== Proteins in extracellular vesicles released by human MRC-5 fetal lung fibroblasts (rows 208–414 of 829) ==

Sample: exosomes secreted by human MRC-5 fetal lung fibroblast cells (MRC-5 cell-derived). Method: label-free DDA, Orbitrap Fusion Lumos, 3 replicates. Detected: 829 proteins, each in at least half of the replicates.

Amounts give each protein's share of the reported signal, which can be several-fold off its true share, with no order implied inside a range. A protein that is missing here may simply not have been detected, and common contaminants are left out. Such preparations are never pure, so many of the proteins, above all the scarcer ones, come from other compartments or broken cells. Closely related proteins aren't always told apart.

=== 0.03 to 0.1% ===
* AKR1A1 – Aldo-keto reductase family 1 member A1 [P14550] [usual location: cytoplasm and cytosol]
* ALCAM – CD166 antigen [Q13740] [usual location: cell membrane and cell projection]
* ALDH1A1 – Aldehyde dehydrogenase 1A1 [P00352] [usual location: cytoplasm and cytosol]
* ALDH6A1 – Methylmalonate-semialdehyde/malonate-semialdehyde dehydrogenase [acylating], mitochondrial [Q02252] [usual location: mitochondrion]
* ANXA7 – Annexin A7 [P20073]
* APMAP – Adipocyte plasma membrane-associated protein [Q9HDC9] [usual location: membrane]
* ARF4 – ADP-ribosylation factor 4 [P18085] [usual location: Golgi and membrane]
* ARHGDIA – Rho GDP-dissociation inhibitor 1 [P52565] [usual location: cytoplasm]
* ATP5F1C – ATP synthase F(1) complex subunit gamma, mitochondrial [P36542] [usual location: mitochondrion]
* ATP5PB – ATP synthase peripheral stalk subunit b, mitochondrial [P24539] [usual location: mitochondrion]
* ATP5PO – ATP synthase peripheral stalk subunit OSCP, mitochondrial [P48047] [usual location: mitochondrion]
* ATRN – Attractin [O75882] [usual location: cell membrane and secreted]
* CALR – Calreticulin [P27797] [usual location: endoplasmic reticulum and cytoplasm]
* CD151 – CD151 antigen [P48509] [usual location: cell membrane]
* CD248 – Endosialin [Q9HCU0] [usual location: membrane]
* CLU – Clusterin [P10909] [usual location: secreted and cytoplasm]
* CNDP1 – Beta-Ala-His dipeptidase [Q96KN2] [usual location: secreted]
* COL15A1 – Collagen alpha-1(XV) chain [P39059] [usual location: secreted and extracellular space]
* COL4A2 – Collagen alpha-2(IV) chain [P08572] [usual location: secreted and extracellular space]
* COL5A1 – Collagen alpha-1(V) chain [P20908] [usual location: secreted and extracellular space]
* COMP – Cartilage oligomeric matrix protein [P49747] [usual location: secreted and extracellular space]
* CORO1C – Coronin-1C [Q9ULV4] [usual location: cell membrane and cell projection]
* CS – Citrate synthase, mitochondrial [O75390] [usual location: mitochondrion]
* CYCS – Cytochrome c [P99999] [usual location: mitochondrion]
* DCN – Decorin [P07585] [usual location: secreted and extracellular space]
* DSTN – Destrin [P60981]
* EGFR – Epidermal growth factor receptor [P00533] [usual location: cell membrane and endoplasmic reticulum]
* EIF3D – Eukaryotic translation initiation factor 3 subunit D [O15371] [usual location: cytoplasm]
* ENG – Endoglin [P17813] [usual location: cell membrane]
* ETFB – Electron transfer flavoprotein subunit beta [P38117] [usual location: mitochondrion]
* FAP – Prolyl endopeptidase FAP [Q12884] [usual location: cell surface and cell membrane]
* GANAB – Neutral alpha-glucosidase AB [Q14697] [usual location: endoplasmic reticulum and Golgi]
* GDI2 – Rab GDP dissociation inhibitor beta [P50395] [usual location: cytoplasm and membrane]
* GLIPR2 – Golgi-associated plant pathogenesis-related protein 1 [Q9H4G4] [usual location: Golgi]
* GPC1 – Glypican-1 [P35052] [usual location: cell membrane and endosome]
* H2AC20 – Histone H2A type 2-C [Q16777] [usual location: nucleus and chromosome]
* HPD – 4-hydroxyphenylpyruvate dioxygenase [P32754] [usual location: cytoplasm and endoplasmic reticulum]
* HSPA9 – Stress-70 protein, mitochondrial [P38646] [usual location: mitochondrion and nucleus]
* IDH1 – Isocitrate dehydrogenase [NADP] cytoplasmic [O75874] [usual location: cytoplasm and cytosol]
* IDH2 – Isocitrate dehydrogenase [NADP], mitochondrial [P48735] [usual location: mitochondrion]
* IGLL5 – Immunoglobulin lambda-like polypeptide 5 [B9A064] [usual location: secreted]
* IL1RAP – Interleukin-1 receptor accessory protein [Q9NPH3] [usual location: cell membrane and secreted]
* LAMP1 – Lysosome-associated membrane glycoprotein 1 [P11279] [usual location: lysosome and endosome membrane]
* LMAN1 – Protein ERGIC-53 [P49257] [usual location: endoplasmic reticulum and Golgi]
* LRP1 – Prolow-density lipoprotein receptor-related protein 1 [Q07954] [usual location: cell membrane and membrane]
* MARCKS – Myristoylated alanine-rich C-kinase substrate [P29966] [usual location: cell membrane and cytoplasm]
* MARCKSL1 – MARCKS-related protein [P49006] [usual location: cytoplasm and cytoskeleton]
* MAT1A – S-adenosylmethionine synthase isoform type-1 [Q00266]
* MDH1 – Malate dehydrogenase, cytoplasmic [P40925] [usual location: cytoplasm and cytosol]
* MMP14 – Matrix metalloproteinase-14 [P50281] [usual location: cell membrane and melanosome]
* MYADM – Myeloid-associated differentiation marker [Q96S97] [usual location: membrane]
* MYH7 – Myosin-7 [P12883] [usual location: cytoplasm and myofibril]
* MYOF – Myoferlin [Q9NZM1] [usual location: cell membrane and nucleus]
* NECTIN2 – Nectin-2 [Q92692] [usual location: cell membrane]
* NIBAN2 – Protein Niban 2 [Q96TA1] [usual location: cytoplasm and cytosol]
* NPM1 – Nucleophosmin [P06748] [usual location: nucleus and nucleolus]
* NPTN – Neuroplastin [Q9Y639] [usual location: cell membrane and postsynaptic density]
* ORM1 – Alpha-1-acid glycoprotein 1 [P02763] [usual location: secreted]
* PDGFRB – Platelet-derived growth factor receptor beta [P09619] [usual location: cell membrane and cytoplasmic vesicle]
* PDIA4 – Protein disulfide-isomerase A4 [P13667] [usual location: endoplasmic reticulum and melanosome]
* PHB1 – Prohibitin 1 [P35232] [usual location: mitochondrion and nucleus]
* PLS3 – Plastin-3 [P13797] [usual location: cytoplasm]
* PRDX4 – Peroxiredoxin-4 [Q13162] [usual location: cytoplasm and endoplasmic reticulum]
* PSMB1 – Proteasome subunit beta type-1 [P20618] [usual location: cytoplasm and nucleus]
* QSOX1 – Sulfhydryl oxidase 1 [O00391] [usual location: Golgi and secreted]
* RACK1 – Small ribosomal subunit protein RACK1 [P63244] [usual location: cell membrane and cytoplasm]
* RFTN1 – Raftlin [Q14699] [usual location: cell membrane and cytoplasm]
* RPL10A – Large ribosomal subunit protein uL1 [P62906] [usual location: cytoplasm]
* RPL18 – Large ribosomal subunit protein eL18 [Q07020] [usual location: cytoplasm and cytosol]
* RPL19 – Large ribosomal subunit protein eL19 [P84098] [usual location: cytoplasm]
* RPL27 – Large ribosomal subunit protein eL27 [P61353] [usual location: cytoplasm and cytosol]
* RPL7 – Large ribosomal subunit protein uL30 [P18124] [usual location: cytoplasm]
* RPL7A – Large ribosomal subunit protein eL8 [P62424] [usual location: cytoplasm]
* RPN1 – Dolichyl-diphosphooligosaccharide--protein glycosyltransferase subunit 1 [P04843] [usual location: endoplasmic reticulum and melanosome]
* RPN2 – Dolichyl-diphosphooligosaccharide--protein glycosyltransferase subunit 2 [P04844] [usual location: endoplasmic reticulum]
* RPS16 – Small ribosomal subunit protein uS9 [P62249] [usual location: cytoplasm and nucleus]
* RPS18 – Small ribosomal subunit protein uS13 [P62269] [usual location: cytoplasm]
* RPS2 – Small ribosomal subunit protein uS5 [P15880] [usual location: cytoplasm and nucleus]
* RPS6 – Small ribosomal subunit protein eS6 [P62753] [usual location: cytoplasm and nucleus]
* RPS7 – Small ribosomal subunit protein eS7 [P62081] [usual location: cytoplasm and cytoskeleton]
* RPS9 – Small ribosomal subunit protein uS4 [P46781] [usual location: cytoplasm and nucleus]
* RRAS2 – Ras-related protein R-Ras2 [P62070] [usual location: cell membrane and Golgi]
* S100A10 – Protein S100-A10 [P60903]
* SLC25A3 – Solute carrier family 25 member 3 [Q00325] [usual location: mitochondrion]
* SLC38A2 – Sodium-coupled neutral amino acid symporter 2 [Q96QD8] [usual location: cell membrane]
* SOD1 – Superoxide dismutase [Cu-Zn] [P00441] [usual location: cytoplasm and nucleus]
* SRSF8 – Serine/arginine-rich splicing factor 8 [Q9BRL6] [usual location: nucleus]
* TKT – Transketolase [P29401]
* TMED10 – Transmembrane emp24 domain-containing protein 10 [P49755] [usual location: endoplasmic reticulum and Golgi]
* TSPAN4 – Tetraspanin-4 [O14817] [usual location: cell membrane]
* TTYH3 – Protein tweety homolog 3 [Q9C0H2] [usual location: cell membrane]
* TUBB1 – Tubulin beta-1 chain [Q9H4B7] [usual location: cytoplasm and cytoskeleton]
* TUBB2A – Tubulin beta-2A chain [Q13885] [usual location: cytoplasm and cytoskeleton]
* UBE2L3 – Ubiquitin-conjugating enzyme E2 L3 [P68036] [usual location: nucleus and cytoplasm]
* UBE2V1 – Ubiquitin-conjugating enzyme E2 variant 1 [Q13404] [usual location: nucleus]
* UGP2 – UTP--glucose-1-phosphate uridylyltransferase [Q16851] [usual location: cytoplasm]
* UGT1A6 – UDP-glucuronosyltransferase 1A6 [P19224] [usual location: microsome and endoplasmic reticulum]
* VDAC1 – Non-selective voltage-gated ion channel VDAC1 [P21796] [usual location: mitochondrion and cell membrane]
* YWHAB – 14-3-3 protein beta/alpha [P31946] [usual location: cytoplasm and melanosome]

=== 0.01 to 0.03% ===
* ACAA2 – 3-ketoacyl-CoA thiolase, mitochondrial [P42765] [usual location: mitochondrion]
* ACSL1 – Long-chain-fatty-acid--CoA ligase 1 [P33121] [usual location: mitochondrion and peroxisome]
* ACTN1 – Alpha-actinin-1 [P12814] [usual location: cytoplasm and cytoskeleton]
* ADH5 – Alcohol dehydrogenase class-3 [P11766] [usual location: cytoplasm]
* AGT – Angiotensinogen [P01019] [usual location: secreted]
* ALDH1L1 – Cytosolic 10-formyltetrahydrofolate dehydrogenase [O75891] [usual location: cytoplasm and cytosol]
* AMY1A – Alpha-amylase 1 [P04745]
* AOC3 – Amine oxidase [copper-containing] 3 [Q16853] [usual location: cell membrane]
* ARPC4 – Actin-related protein 2/3 complex subunit 4 [P59998] [usual location: cytoplasm and cytoskeleton]
* ASL – Argininosuccinate lyase [P04424]
* ATP1B3 – Sodium/potassium-transporting ATPase subunit beta-3 [P54709] [usual location: apical cell membrane and basolateral cell membrane]
* BANF1 – Barrier-to-autointegration factor [O75531] [usual location: nucleus and chromosome]
* C4A – Complement C4-A [P0C0L4] [usual location: secreted and synapse]
* CA2 – Carbonic anhydrase 2 [P00918] [usual location: cytoplasm and cell membrane]
* CAP1 – Adenylyl cyclase-associated protein 1 [Q01518] [usual location: cell membrane]
* CAPZB – F-actin-capping protein subunit beta [P47756] [usual location: cytoplasm and cytoskeleton]
* CCBE1 – Collagen and calcium-binding EGF domain-containing protein 1 [Q6UXH8] [usual location: secreted]
* CCT8 – T-complex protein 1 subunit theta [P50990] [usual location: cytoplasm and cytoskeleton]
* CD109 – CD109 antigen [Q6YHK3] [usual location: cell membrane]
* CD276 – CD276 antigen [Q5ZPR3] [usual location: membrane]
* CD47 – Leukocyte surface antigen CD47 [Q08722] [usual location: cell membrane]
* CD99 – CD99 antigen [P14209] [usual location: membrane]
* CDCP1 – CUB domain-containing protein 1 [Q9H5V8] [usual location: cell membrane and secreted]
* CES1 – Liver carboxylesterase 1 [P23141] [usual location: endoplasmic reticulum and cytoplasm]
* CFI – Complement factor I [P05156] [usual location: secreted and extracellular space]
* CKAP4 – Cytoskeleton-associated protein 4 [Q07065] [usual location: endoplasmic reticulum and cell membrane]
* CKMT2 – Creatine kinase S-type, mitochondrial [P17540] [usual location: mitochondrion]
* COX6B1 – Cytochrome c oxidase subunit 6B1 [P14854] [usual location: mitochondrion]
* CSPG4 – Chondroitin sulfate proteoglycan 4 [Q6UVK1] [usual location: cell membrane and apical cell membrane]
* CTNNB1 – Catenin beta-1 [P35222] [usual location: cytoplasm and nucleus]
* CYFIP1 – Cytoplasmic FMR1-interacting protein 1 [Q7L576] [usual location: cytoplasm and perinuclear region]
* DDOST – Dolichyl-diphosphooligosaccharide--protein glycosyltransferase 48 kDa subunit [P39656] [usual location: endoplasmic reticulum]
* ECM1 – Extracellular matrix protein 1 [Q16610] [usual location: secreted and extracellular space]
* EIF5A – Eukaryotic translation initiation factor 5A-1 [P63241] [usual location: cytoplasm and nucleus]
* EMILIN1 – EMILIN-1 [Q9Y6C2] [usual location: secreted and extracellular space]
* EPHB2 – Ephrin type-B receptor 2 [P29323] [usual location: cell membrane and cell projection]
* EZR – Ezrin [P15311] [usual location: apical cell membrane and cell projection]
* FERMT2 – Fermitin family homolog 2 [Q96AC1] [usual location: cytoplasm and cell cortex]
* G6PD – Glucose-6-phosphate 1-dehydrogenase [P11413] [usual location: cytoplasm and cytosol]
* GALNT2 – Polypeptide N-acetylgalactosaminyltransferase 2 [Q10471] [usual location: Golgi and secreted]
* GJA1 – Gap junction alpha-1 protein [P17302] [usual location: cell membrane and cell junction]
* GNAS – Guanine nucleotide-binding protein G(s) subunit alpha isoforms XLas [Q5JWF2] [usual location: cell membrane and apical cell membrane]
* GNB1 – Guanine nucleotide-binding protein G(I)/G(S)/G(T) subunit beta-1 [P62873]
* GNG12 – Guanine nucleotide-binding protein G(I)/G(S)/G(O) subunit gamma-12 [Q9UBI6] [usual location: cell membrane]
* GNMT – Glycine N-methyltransferase [Q14749] [usual location: cytoplasm]
* GPI – Glucose-6-phosphate isomerase [P06744] [usual location: cytoplasm and secreted]
* GSTO1 – Glutathione S-transferase omega-1 [P78417] [usual location: cytoplasm and cytosol]
* GSTP1 – Glutathione S-transferase P [P09211] [usual location: cytoplasm and mitochondrion]
* HADHA – Trifunctional enzyme subunit alpha, mitochondrial [P40939] [usual location: mitochondrion]
* HMGB1 – High mobility group protein B1 [P09429] [usual location: nucleus and chromosome]
* HNRNPA2B1 – Heterogeneous nuclear ribonucleoproteins A2/B1 [P22626] [usual location: nucleus and nucleoplasm]
* HSD17B4 – Peroxisomal multifunctional enzyme type 2 [P51659] [usual location: peroxisome]
* HSPB1 – Heat shock protein beta-1 [P04792] [usual location: cytoplasm and nucleus]
* IGF2R – Cation-independent mannose-6-phosphate receptor [P11717] [usual location: Golgi and endosome membrane]
* ILK – Scaffold protein ILK [Q13418] [usual location: cell junction and focal adhesion]
* ITGB3 – Integrin beta-3 [P05106] [usual location: cell membrane and cell projection]
* KRAS – GTPase KRas [P01116] [usual location: cell membrane and endomembrane system]
* KRT18 – Keratin, type I cytoskeletal 18 [P05783] [usual location: nucleus and cytoplasm]
* LAMP2 – Lysosome-associated membrane glycoprotein 2 [P13473] [usual location: lysosome and endosome membrane]
* LGALS3 – Galectin-3 [P17931] [usual location: cytoplasm and nucleus]
* LMAN2 – Vesicular integral-membrane protein VIP36 [Q12907] [usual location: endoplasmic reticulum and Golgi]
* LRRC17 – Leucine-rich repeat-containing protein 17 [Q8N6Y2] [usual location: secreted and extracellular space]
* MACROH2A1 – Core histone macro-H2A.1 [O75367] [usual location: nucleus and chromosome]
* MCAM – Cell surface glycoprotein MUC18 [P43121] [usual location: membrane]
* MYL6 – Myosin light polypeptide 6 [P60660]
* NQO1 – NAD(P)H dehydrogenase [quinone] 1 [P15559] [usual location: cytoplasm and cytosol]
* NRP1 – Neuropilin-1 [O14786] [usual location: secreted and mitochondrion]
* PGAM1 – Phosphoglycerate mutase 1 [P18669]
* PLSCR3 – Phospholipid scramblase 3 [Q9NRY6] [usual location: mitochondrion and nucleus]
* POR – NADPH--cytochrome P450 reductase [P16435] [usual location: endoplasmic reticulum]
* PPP2R1A – Serine/threonine-protein phosphatase 2A 65 kDa regulatory subunit A alpha isoform [P30153] [usual location: cytoplasm and nucleus]
* PSMA1 – Proteasome subunit alpha type-1 [P25786] [usual location: cytoplasm and nucleus]
* PTX3 – Pentraxin-related protein PTX3 [P26022] [usual location: secreted]
* PVR – Poliovirus receptor [P15151] [usual location: cell membrane and secreted]
* RAB10 – Ras-related protein Rab-10 [P61026] [usual location: cytoplasmic vesicle membrane and Golgi]
* RAB1A – Ras-related protein Rab-1A [P62820] [usual location: Golgi and endoplasmic reticulum]
* RAB23 – Ras-related protein Rab-23 [Q9ULC3] [usual location: cell membrane and cytoplasm]
* RAC1 – Ras-related C3 botulinum toxin substrate 1 [P63000] [usual location: cell membrane and melanosome]
* RAP1B – Ras-related protein Rap-1b [P61224] [usual location: cell membrane and cytoplasm]
* RDH16 – Retinol dehydrogenase 16 [O75452] [usual location: microsome membrane and endoplasmic reticulum]
* RHOA – Transforming protein RhoA [P61586] [usual location: cell membrane and cytoplasm]
* RPL12 – Large ribosomal subunit protein uL11 [P30050] [usual location: cytoplasm]
* RPL17 – Large ribosomal subunit protein uL22 [P18621] [usual location: cytoplasm]
* RPL21 – Large ribosomal subunit protein eL21 [P46778] [usual location: cytoplasm and cytosol]
* RPL26 – Large ribosomal subunit protein uL24 [P61254] [usual location: cytoplasm]
* RPL35 – Large ribosomal subunit protein uL29 [P42766] [usual location: cytoplasm]
* RPL35A – Large ribosomal subunit protein eL33 [P18077] [usual location: cytoplasm]
* RPL6 – Large ribosomal subunit protein eL6 [Q02878] [usual location: cytoplasm and cytosol]
* RPL8 – Large ribosomal subunit protein uL2 [P62917] [usual location: cytoplasm]
* RPLP0 – Large ribosomal subunit protein uL10 [P05388] [usual location: nucleus and cytoplasm]
* RPS15A – Small ribosomal subunit protein uS8 [P62244] [usual location: cytoplasm and nucleus]
* RPS20 – Small ribosomal subunit protein uS10 [P60866] [usual location: cytoplasm]
* RPS25 – Small ribosomal subunit protein eS25 [P62851] [usual location: cytoplasm]
* RPS3A – Small ribosomal subunit protein eS1 [P61247] [usual location: cytoplasm and nucleus]
* RPS4X – Small ribosomal subunit protein eS4, X isoform [P62701] [usual location: cytoplasm and nucleus]
* RPSA – Small ribosomal subunit protein uS2 [P08865] [usual location: cell membrane and cytoplasm]
* SCARB2 – Lysosome membrane protein 2 [Q14108] [usual location: lysosome]
* SEC61A1 – Protein transport protein Sec61 subunit alpha isoform 1 [P61619] [usual location: endoplasmic reticulum]
* SLC25A11 – Mitochondrial 2-oxoglutarate/malate carrier protein [Q02978] [usual location: mitochondrion]
* SLC25A13 – Electrogenic aspartate/glutamate antiporter SLC25A13, mitochondrial [Q9UJS0] [usual location: mitochondrion]
* SVEP1 – Sushi, von Willebrand factor type A, EGF and pentraxin domain-containing protein 1 [Q4LDE5] [usual location: secreted and nucleus]
* THBS4 – Thrombospondin-4 [P35443] [usual location: endoplasmic reticulum and sarcoplasmic reticulum]
* TUBB4B – Tubulin beta-4B chain [P68371] [usual location: cytoplasm and cytoskeleton]
* UBE2N – Ubiquitin-conjugating enzyme E2 N [P61088] [usual location: nucleus and cytoplasm]
* VAT1 – Synaptic vesicle membrane protein VAT-1 homolog [Q99536] [usual location: cytoplasm and mitochondrion]
* VNN1 – Pantetheinase [O95497] [usual location: cell membrane]
* YWHAG – 14-3-3 protein gamma [P61981] [usual location: cytoplasm and cytosol]
* YWHAQ – 14-3-3 protein theta [P27348] [usual location: cytoplasm]